# Caenorhabditis elegans CELE_T04A8.8, Rad60/SUMO-like domain-containing protein [Q22144]

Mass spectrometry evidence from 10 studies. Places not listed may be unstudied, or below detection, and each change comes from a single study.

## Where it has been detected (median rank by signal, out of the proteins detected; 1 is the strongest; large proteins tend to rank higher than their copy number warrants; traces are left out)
whole organism [rank 3000 of 4800 (4 studies, 740 to 3600)]
whole body [rank 3200 of 5200 (2 studies, 3100 to 3300)]
whole animal [rank 3800 of 6000 (1 study)]
young adult [rank 3600 of 5400 (1 study)]

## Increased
whole adult C. elegans worms; day 15 vs day 1 of adulthood, wild type: 4.5× (n=4)
whole 4-day-old adult Caenorhabditis elegans EG1285 unc-47p::GFP GABAergic reporter worms; 200 µg/mL silica nanoparticles vs water mock control: 1.9× (n=6)